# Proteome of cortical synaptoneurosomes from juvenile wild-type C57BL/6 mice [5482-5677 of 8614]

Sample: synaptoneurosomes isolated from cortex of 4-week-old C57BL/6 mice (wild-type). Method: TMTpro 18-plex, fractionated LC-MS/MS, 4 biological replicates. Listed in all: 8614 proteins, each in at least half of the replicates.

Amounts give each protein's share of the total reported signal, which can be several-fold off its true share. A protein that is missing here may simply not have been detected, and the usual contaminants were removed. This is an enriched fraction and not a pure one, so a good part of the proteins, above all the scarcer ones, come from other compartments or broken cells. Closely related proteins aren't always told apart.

| rank | gene name | name | amount (ppm) | annotated in |
| --- | --- | --- | --- | --- |
| 5482 | Ntmt1 | N-terminal Xaa-Pro-Lys N-methyltransferase 1 | 23 | nucleus |
| 5483 | Rps28 | Small ribosomal subunit protein eS28 | 23 | cytoplasm and cytosol |
| 5484 | Cyb5d2 | Neuferricin | 23 | secreted |
| 5485 | Sike1 | Suppressor of IKBKE 1 | 23 | cytoplasm |
| 5486 | Serpinb1b | Leukocyte elastase inhibitor B | 23 | cytoplasm |
| 5487 | Syt13 | Synaptotagmin-13 | 23 | cytoplasmic vesicle membrane |
| 5488 | Sts | Steryl-sulfatase | 23 | microsome membrane and endoplasmic reticulum |
| 5489 | Plekha2 | Pleckstrin homology domain-containing family A member 2 | 23 | cytoplasm and cell membrane |
| 5490 | Esam | Endothelial cell-selective adhesion molecule | 23 | cell junction and adherens junction |
| 5491 | Chn2 | Chimaerin | 23 |  |
| 5492 | Bloc1s2 | Biogenesis of lysosome-related organelles complex 1 subunit 2 | 23 | cytoplasm and cytoskeleton |
| 5493 | Utp11 | Probable U3 small nucleolar RNA-associated protein 11 | 23 | nucleus and nucleolus |
| 5494 | Dennd6b | Protein DENND6B | 23 | recycling endosome and cytoplasm |
| 5495 | Cachd1 | VWFA and cache domain-containing protein 1 | 23 | membrane |
| 5496 | Las1l | Ribosomal biogenesis protein LAS1L | 23 | nucleus and nucleolus |
| 5497 | Fam217b | Family with sequence similarity 217, member B | 23 |  |
| 5498 | Sfn | 14-3-3 protein sigma | 23 | cytoplasm and nucleus |
| 5499 | Dnttip2 | Deoxynucleotidyltransferase terminal-interacting protein 2 | 23 | nucleus and nucleolus |
| 5500 | Nr2f1 | COUP transcription factor 1 | 23 | nucleus |
| 5501 | Utp15 | U3 small nucleolar RNA-associated protein 15 homolog | 23 | nucleus and nucleolus |
| 5502 | TCAIM | T-cell activation inhibitor, mitochondrial | 22 | mitochondrion |
| 5503 | Ptms | Parathymosin | 22 |  |
| 5504 | Clptm1l | Lipid scramblase CLPTM1L | 22 | endoplasmic reticulum |
| 5505 | Evi2a | Protein EVI2A | 22 | membrane |
| 5506 | Fbln1 | Fibulin-1 | 22 | secreted and extracellular space |
| 5507 | Birc2 | Baculoviral IAP repeat-containing protein 2 | 22 | cytoplasm and nucleus |
| 5508 | Bscl2 | Seipin | 22 | endoplasmic reticulum and lipid droplet |
| 5509 | Grb10 | Growth factor receptor-bound protein 10 | 22 | cytoplasm |
| 5510 | Cstf1 | Cleavage stimulation factor subunit 1 | 22 | nucleus |
| 5511 | Chuk | Inhibitor of nuclear factor kappa-B kinase subunit alpha | 22 | cytoplasm and nucleus |
| 5512 | Pnisr | Arginine/serine-rich protein PNISR | 22 | nucleus |
| 5513 | Mycbp | c-Myc-binding protein | 22 | cytoplasm and nucleus |
| 5514 | Med24 | Mediator of RNA polymerase II transcription subunit 24 | 22 | nucleus |
| 5515 | Znf330 | Zinc finger protein 330 | 22 | nucleus and nucleolus |
| 5516 | Dync2i2 | Cytoplasmic dynein 2 intermediate chain 2 | 22 | cytoplasm and cytoskeleton |
| 5517 | Selenos | Selenoprotein S | 22 | endoplasmic reticulum and cytoplasm |
| 5518 | Mtatp8 | ATP synthase F(0) complex subunit 8 | 22 | mitochondrion |
| 5519 | Larp7 | La-related protein 7 | 22 | nucleus and nucleoplasm |
| 5520 | Kctd1 | BTB/POZ domain-containing protein KCTD1 | 22 | nucleus |
| 5521 | Unc13b | Unc-13 homolog B | 22 |  |
| 5522 | Nipal3 | NIPA-like protein 3 | 22 | membrane |
| 5523 | Exosc10 | Exosome complex component 10 | 22 | cytoplasm and nucleus |
| 5524 | Dnajc2 | DnaJ homolog subfamily C member 2 | 22 | nucleus and cytoplasm |
| 5525 | Arel1 | Apoptosis-resistant E3 ubiquitin protein ligase 1 | 22 |  |
| 5526 | Adam15 | Disintegrin and metalloproteinase domain-containing protein 15 | 22 | endomembrane system and cell junction |
| 5527 | Slc23a2 | Solute carrier family 23 member 2 | 22 | cell membrane |
| 5528 | Hddc3 | Guanosine-3',5'-bis(diphosphate) 3'-pyrophosphohydrolase MESH1 | 22 |  |
| 5529 | Mrpl53 | Large ribosomal subunit protein mL53 | 22 | mitochondrion |
| 5530 | B4gat1 | Beta-1,4-glucuronyltransferase 1 | 22 | Golgi |
| 5531 | Klhl26 | Kelch-like protein 26 | 22 |  |
| 5532 | Slc10a4 | Sodium/bile acid cotransporter 4 | 22 | cell membrane |
| 5533 | Nek9 | Serine/threonine-protein kinase Nek9 | 22 | cytoplasm and nucleus |
| 5534 | Ptrhd1 | Putative peptidyl-tRNA hydrolase PTRHD1 | 22 |  |
| 5535 | Pxmp2 | Peroxisomal membrane protein 2 | 22 | peroxisome |
| 5536 | Herc3 | Hect domain and RLD 3 | 22 |  |
| 5537 | Amdhd2 | N-acetylglucosamine-6-phosphate deacetylase | 22 |  |
| 5538 | Osbpl11 | Oxysterol-binding protein-related protein 11 | 22 | late endosome membrane and Golgi |
| 5539 | Sypl1 | Synaptophysin-like protein 1 | 22 | cytoplasmic vesicle membrane and melanosome |
| 5540 | Mcrip1 | Mapk-regulated corepressor-interacting protein 1 | 22 | nucleus and cytoplasm |
| 5541 | Xrcc4 | DNA repair protein XRCC4 | 22 | nucleus and chromosome |
| 5542 | Brpf1 | Peregrin | 22 | nucleus and chromosome |
| 5543 | Exph5 | Exophilin-5 | 22 |  |
| 5544 | Bod1l | Biorientation of chromosomes in cell division protein 1-like 1 | 22 | chromosome |
| 5545 | Txndc15 | Thioredoxin domain-containing protein 15 | 22 | cell projection and cilium membrane |
| 5546 | Tnks | Poly [ADP-ribose] polymerase tankyrase-1 | 22 | cytoplasm and Golgi |
| 5547 | Arl10 | ADP-ribosylation factor-like protein 10 | 22 |  |
| 5548 | Pip4p2 | Type 2 phosphatidylinositol 4,5-bisphosphate 4-phosphatase | 22 | late endosome membrane and lysosome |
| 5549 | Syt6 | Synaptotagmin-6 | 22 | cytoplasmic vesicle and secretory vesicle |
| 5550 | Sfr1 | Swi5-dependent recombination DNA repair protein 1 homolog | 22 | nucleus |
| 5551 | R3hcc1 | R3H and coiled-coil domain-containing protein 1 | 22 |  |
| 5552 | Gls2 | Glutaminase liver isoform, mitochondrial | 22 | mitochondrion |
| 5553 | Ctss | Cathepsin S | 22 | lysosome and secreted |
| 5554 | Lynx1 | Ly-6/neurotoxin-like protein 1 | 22 | cell membrane and cell projection |
| 5555 | Rgs3 | Regulator of G-protein signaling 3 | 22 | cytoplasm and cell membrane |
| 5556 | Spcs1 | Signal peptidase complex subunit 1 | 22 | endoplasmic reticulum |
| 5557 | Gpld1 | Phosphatidylinositol-glycan-specific phospholipase D | 22 | secreted |
| 5558 | Afg2a/Katnal2 | ATPase family gene 2 protein homolog A | 22 | cytoplasm and mitochondrion |
| 5559 | Rassf2 | Ras association domain-containing protein 2 | 22 | nucleus and cytoplasm |
| 5560 | Rexo4 | RNA exonuclease 4 | 22 | nucleus and nucleolus |
| 5561 | Wdr45 | WD repeat domain phosphoinositide-interacting protein 4 | 22 | preautophagosomal structure and cytoplasm |
| 5562 | Sdhaf4 | Succinate dehydrogenase assembly factor 4, mitochondrial | 22 | mitochondrion |
| 5563 | Csf1r | Macrophage colony-stimulating factor 1 receptor | 22 | cell membrane |
| 5564 | Apoa4 | Apolipoprotein A-IV | 22 | secreted |
| 5565 | Cgnl1 | Cingulin-like protein 1 | 22 | cell junction and tight junction |
| 5566 | Cab39l | Calcium-binding protein 39-like | 22 |  |
| 5567 | Ptma | Prothymosin alpha | 22 | nucleus |
| 5568 | Tafazzin | Tafazzin | 22 | mitochondrion |
| 5569 | Cfdp1 | Craniofacial development protein 1 | 22 | chromosome and centromere |
| 5570 | Eef1e1 | Eukaryotic translation elongation factor 1 epsilon-1 | 22 | cytoplasm and nucleus |
| 5571 | Lyplal1 | Lysophospholipase-like protein 1 | 22 | cytoplasm and cytosol |
| 5572 | Srsf11 | Serine and arginine-rich splicing factor 11 | 22 |  |
| 5573 | Nkiras2 | NF-kappa-B inhibitor-interacting Ras-like protein 2 | 22 | cytoplasm |
| 5574 | Ehd2 | EH domain-containing protein 2 | 22 | cell membrane and membrane |
| 5575 | Noa1 | Nitric oxide-associated protein 1 | 22 | mitochondrion |
| 5576 | Coq7 | NADPH-dependent 3-demethoxyubiquinone 3-hydroxylase, mitochondrial | 22 | mitochondrion |
| 5577 | Pmch | Pro-MCH | 22 | secreted |
| 5578 | Tha1 | L-threonine aldolase | 21 |  |
| 5579 | Dok6 | Docking protein 6 | 21 |  |
| 5580 | Snx10 | Sorting nexin-10 | 21 | cytoplasm and endosome membrane |
| 5581 | Atg4c | Cysteine protease ATG4C | 21 | cytoplasm |
| 5582 | Sdcbp | Syntenin-1 | 21 | cell junction and focal adhesion |
| 5583 | Unc5d | Netrin receptor UNC5D | 21 | cell membrane |
| 5584 | Azi2 | 5-azacytidine-induced protein 2 | 21 | cytoplasm |
| 5585 | Srd5a3 | Polyprenal reductase | 21 | endoplasmic reticulum |
| 5586 | Trp53i11 | Tumor protein p53-inducible protein 11 | 21 | membrane |
| 5587 | Rtn4rl1 | Reticulon-4 receptor-like 1 | 21 | cell membrane and membrane raft |
| 5588 | Wipi1 | WD repeat domain phosphoinositide-interacting protein 1 | 21 | Golgi and endosome |
| 5589 | Paxbp1 | PAX3- and PAX7-binding protein 1 | 21 | nucleus |
| 5590 | Tpgs1 | Tubulin polyglutamylase complex subunit 1 | 21 | cytoplasm and cytoskeleton |
| 5591 | Abcg1 | ATP-binding cassette sub-family G member 1 | 21 | endoplasmic reticulum and Golgi |
| 5592 | Znf800 | Zinc finger protein 800 | 21 | nucleus |
| 5593 | Ahsa2 | Activator of 90 kDa heat shock protein ATPase homolog 2 | 21 |  |
| 5594 | Fam117b | Protein FAM117B | 21 |  |
| 5595 | Rab3ip | Rab-3A-interacting protein | 21 | cytoplasm and nucleus |
| 5596 | Rhbdf1 | Inactive rhomboid protein 1 | 21 | endoplasmic reticulum and Golgi |
| 5597 | Rbfox1 | RNA binding protein fox-1 homolog 1 | 21 | nucleus and cytoplasm |
| 5598 | Flrt1 | Leucine-rich repeat transmembrane protein FLRT1 | 21 | cell membrane and endoplasmic reticulum |
| 5599 | Hk2 | Hexokinase-2 | 21 | mitochondrion and cytoplasm |
| 5600 | Mix23 | Protein MIX23 | 21 |  |
| 5601 | Il1rapl2 | X-linked interleukin-1 receptor accessory protein-like 2 | 21 | membrane |
| 5602 | Nudt16 | U8 snoRNA-decapping enzyme | 21 | nucleus and nucleolus |
| 5603 | Cog3 | Conserved oligomeric Golgi complex subunit 3 | 21 | Golgi |
| 5604 | Cnpy4 | Protein canopy homolog 4 | 21 | secreted |
| 5605 | Crlf3 | Cytokine receptor-like factor 3 | 21 | cytoplasm |
| 5606 | Tspan6 | Tetraspanin-6 | 21 | membrane |
| 5607 | Map4k2 | Mitogen-activated protein kinase kinase kinase kinase 2 | 21 | cytoplasm and basolateral cell membrane |
| 5608 | Stom | Stomatin | 21 | cell membrane and cytoplasm |
| 5609 | Ndufaf3 | NADH dehydrogenase [ubiquinone] 1 alpha subcomplex assembly factor 3 | 21 | nucleus and mitochondrion |
| 5610 | Iap | IgE-binding protein | 21 |  |
| 5611 | Tmem237 | Transmembrane protein 237 | 21 | membrane and cell projection |
| 5612 | Scn7a | Sodium channel protein type 7 subunit alpha | 21 | cell membrane |
| 5613 | Pllp | Plasmolipin | 21 | membrane and cell membrane |
| 5614 | Nol9 | Polynucleotide 5'-hydroxyl-kinase NOL9 | 21 | nucleus and nucleolus |
| 5615 | Lurap1 | Leucine rich adaptor protein 1 | 21 | cytoplasm |
| 5616 | Cbx1 | Chromobox protein homolog 1 | 21 | nucleus |
| 5617 | Dph7 | Diphthine methyltransferase | 21 |  |
| 5618 | Diablo | Diablo IAP-binding mitochondrial protein | 21 | mitochondrion and cytoplasm |
| 5619 | Exosc8 | Exosome complex component RRP43 | 21 | cytoplasm and nucleus |
| 5620 | 2900026A02Rik | RIKEN cDNA 2900026A02 gene | 21 |  |
| 5621 | Nsd1 | Histone-lysine N-methyltransferase, H3 lysine-36 specific | 21 | nucleus and chromosome |
| 5622 | Zfand2b | AN1-type zinc finger protein 2B | 21 | endoplasmic reticulum |
| 5623 | Necab3 | N-terminal EF-hand calcium-binding protein 3 | 21 | Golgi |
| 5624 | Vash1 | Tubulinyl-Tyr carboxypeptidase 1 | 21 | cytoplasm and secreted |
| 5625 | Mrpl14 | Large ribosomal subunit protein uL14m | 21 | mitochondrion |
| 5626 | Glrx5 | Glutaredoxin-related protein 5, mitochondrial | 21 | mitochondrion |
| 5627 | Dock5 | Dedicator of cytokinesis protein 5 | 21 | cytoplasm and cell membrane |
| 5628 | Pecam1 | Platelet endothelial cell adhesion molecule | 21 | cell membrane and membrane raft |
| 5629 | Pir | Pirin | 21 | nucleus and cytoplasm |
| 5630 | Eif2d | Eukaryotic translation initiation factor 2D | 21 | cytoplasm |
| 5631 | Slc45a1 | Proton-associated sugar transporter A | 21 | membrane |
| 5632 | Cyp2s1 | Cytochrome P450 2S1 | 21 | endoplasmic reticulum and microsome membrane |
| 5633 | Nelfb | Negative elongation factor B | 21 | nucleus |
| 5634 | Mrpl32 | Large ribosomal subunit protein bL32m | 21 | mitochondrion |
| 5635 | Gnl3 | Guanine nucleotide-binding protein-like 3 | 21 | nucleus and nucleolus |
| 5636 | Sh3rf1 | E3 ubiquitin-protein ligase SH3RF1 | 21 | cytoplasm and perinuclear region |
| 5637 | Luzp2 | Leucine zipper protein 2 | 21 | secreted |
| 5638 | Man1a1 | Mannosyl-oligosaccharide 1,2-alpha-mannosidase IA | 21 | Golgi |
| 5639 | Ube2f | NEDD8-conjugating enzyme UBE2F | 21 |  |
| 5640 | Snx33 | Sorting nexin-33 | 21 | cytoplasm and cytosol |
| 5641 | Cetn3 | Centrin-3 | 21 | cytoplasm and cytoskeleton |
| 5642 | Emc6 | ER membrane protein complex subunit 6 | 21 | endoplasmic reticulum |
| 5643 | Utp14a | U3 small nucleolar RNA-associated protein 14 homolog A | 21 | nucleus and nucleolus |
| 5644 | Smurf2 | E3 ubiquitin-protein ligase SMURF2 | 21 | nucleus and cytoplasm |
| 5645 | Pgam2 | Phosphoglycerate mutase 2 | 21 |  |
| 5646 | Zng1 | Zinc-regulated GTPase metalloprotein activator 1 | 21 | nucleus |
| 5647 | Gstm2 | Glutathione S-transferase Mu 2 | 21 | cytoplasm |
| 5648 | Dnajc27 | DnaJ homolog subfamily C member 27 | 21 | nucleus |
| 5649 | Brd3 | Bromodomain-containing protein 3 | 21 | nucleus and chromosome |
| 5650 | Sik2 | Serine/threonine-protein kinase SIK2 | 21 | cytoplasm |
| 5651 | Cog2 | Conserved oligomeric Golgi complex subunit 2 | 21 | Golgi |
| 5652 | Faim2 | Protein lifeguard 2 | 21 | cell membrane and membrane raft |
| 5653 | Dpp7 | Dipeptidyl peptidase 2 | 21 | lysosome and cytoplasmic vesicle |
| 5654 | Rusc2 | AP-4 complex accessory subunit RUSC2 | 21 | cytoplasm and cytosol |
| 5655 | Pja1 | E3 ubiquitin-protein ligase Praja-1 | 21 |  |
| 5656 | Msh2 | DNA mismatch repair protein Msh2 | 21 | nucleus and chromosome |
| 5657 | Rps10 | Small ribosomal subunit protein eS10 | 21 | cytoplasm and nucleus |
| 5658 | Pdgfra | Platelet-derived growth factor receptor alpha | 21 | cell membrane and cell projection |
| 5659 | Mtg1 | Mitochondrial ribosome-associated GTPase 1 | 21 | mitochondrion |
| 5660 | Tgoln1 | Trans-Golgi network integral membrane protein 1 | 21 | cell membrane and Golgi |
| 5661 | Stag1 | Cohesin subunit SA-1 | 21 | nucleus and chromosome |
| 5662 | Map3k9 | Mitogen-activated protein kinase kinase kinase 9 | 21 |  |
| 5663 | Fam13c | Protein FAM13C | 21 |  |
| 5664 | Enpp1 | Ectonucleotide pyrophosphatase/phosphodiesterase family member 1 | 21 | cell membrane and basolateral cell membrane |
| 5665 | Nup43 | Nucleoporin Nup43 | 21 | chromosome and centromere |
| 5666 | Slc5a3 | Sodium/myo-inositol cotransporter | 21 | apical cell membrane and basolateral cell membrane |
| 5667 | Stac2 | SH3 and cysteine-rich domain-containing protein 2 | 21 | cytoplasm and cytosol |
| 5668 | Enpp4 | Bis(5'-adenosyl)-triphosphatase enpp4 | 21 | cell membrane |
| 5669 | Mettl9 | Protein-L-histidine N-pros-methyltransferase | 21 | endoplasmic reticulum and mitochondrion |
| 5670 | Rrp9 | U3 small nucleolar RNA-interacting protein 2 | 20 | nucleus and nucleolus |
| 5671 | Btf3 | Transcription factor BTF3 | 20 | cytoplasm and nucleus |
| 5672 | Ilkap | Integrin-linked kinase-associated serine/threonine phosphatase 2C | 20 | cytoplasm |
| 5673 | Ldah | Lipid droplet-associated hydrolase | 20 | lipid droplet and endoplasmic reticulum |
| 5674 | Arhgef28 | Rho guanine nucleotide exchange factor 28 | 20 | cytoplasm and cell membrane |
| 5675 | Plekho1 | Pleckstrin homology domain-containing family O member 1 | 20 | cell membrane and nucleus |
| 5676 | Paqr4 | Progestin and adipoQ receptor family member 4 | 20 | Golgi |
| 5677 | Slc6a4 | Sodium-dependent serotonin transporter | 20 | cell membrane and endomembrane system |